# TRIM32, Tripartite motif containing 32, Chlorocebus sabaeus

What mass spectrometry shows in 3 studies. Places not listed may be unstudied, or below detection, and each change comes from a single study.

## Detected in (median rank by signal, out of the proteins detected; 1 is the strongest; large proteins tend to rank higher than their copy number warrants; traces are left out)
• Vero E6 cells: #2100 of 5100 (2 studies, 1900 to 2300)
• Vero E6 cells (Chlorocebus sabaeus with Severe acute respiratory syndrome coronavirus 2): #2600 of 5200 (2 studies, 2600 to 2700)
• COS-7 cells: #4200 of 7900 (1 study)